**UBA_e1_C domain-containing protein (A0A287R331), Hordeum vulgare**

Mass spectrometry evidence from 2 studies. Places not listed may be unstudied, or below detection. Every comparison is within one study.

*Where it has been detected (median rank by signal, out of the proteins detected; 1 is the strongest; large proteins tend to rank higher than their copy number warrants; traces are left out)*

• root tip | rank 520 of 3900 (1 study)
• root | rank 430 of 1900 (1 study)
• shoot | rank 790 of 1800 (1 study)

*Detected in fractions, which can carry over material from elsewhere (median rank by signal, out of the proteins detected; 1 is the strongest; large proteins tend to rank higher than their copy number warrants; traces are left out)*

• root tip, chromosome-depleted fraction | rank 270 of 4200 (1 study)
• root tip, chromosomes | rank 370 of 3400 (1 study)

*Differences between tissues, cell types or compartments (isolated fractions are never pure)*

• shoot vs root, untreated — Hordeum vulgare — 2.2-fold lower (n=3)